## fusA – Elongation factor G in Yersinia pestis

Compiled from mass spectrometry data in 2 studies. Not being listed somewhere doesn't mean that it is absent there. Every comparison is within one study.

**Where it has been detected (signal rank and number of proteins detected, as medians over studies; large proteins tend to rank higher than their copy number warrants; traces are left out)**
flea proventriculus (Yersinia pestis with Xenopsylla cheopis) — rank 21 of 1300 (1 study)
cultured cells — rank 42 of 1600 (1 study)

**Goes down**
hdfR deletion vs wild type, grown at 21 °C — Yersinia pestis KIM10+ grown in LB broth at 21 °C to mid-exponential phase — 1.8x (n=5)
hdfR deletion vs wild type, grown at 37 °C — Yersinia pestis KIM10+ grown in LB broth at 37 °C to mid-exponential phase — 2.2x (n=5)